Drosophila melanogaster Pef (GH27120p)

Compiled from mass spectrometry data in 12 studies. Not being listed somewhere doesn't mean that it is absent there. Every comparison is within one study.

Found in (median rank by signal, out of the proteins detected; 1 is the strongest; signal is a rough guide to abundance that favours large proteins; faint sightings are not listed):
  S2R+ cells: #680 of 4200 (1 study)
  S2 cells (Drosophila melanogaster with Cricket paralysis virus): #590 of 1400 (1 study)
  S2 cells: #650 of 1400 (1 study)
  head: #1500 of 5300 (3 studies, 990 to 4400)
  larva: #1700 of 5100 (2 studies, 1400 to 2000)
  testis: #2000 of 5700 (1 study)
  midgut: #1600 of 2400 (1 study)
  prepupa: #3100 of 6900 (1 study)

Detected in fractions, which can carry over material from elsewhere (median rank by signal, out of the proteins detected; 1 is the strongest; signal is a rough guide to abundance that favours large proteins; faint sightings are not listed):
  L2-4 cells, cytoplasm: #380 of 3300 (1 study)
  L2-4 cells, membranes: #540 of 3900 (1 study)
  L2-4 cells, soluble nuclear extract: #780 of 3800 (1 study)
  L2-4 cells, chromatin: #790 of 3400 (1 study)
  S2 cells, lipid droplets: #890 of 4100 (1 study)

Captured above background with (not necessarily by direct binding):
  anti-BRP immunoprecipitation vs IgG control [immunoprecipitates from synaptosome preparations of adult Drosophila melanogaster heads]: 11× (n=4)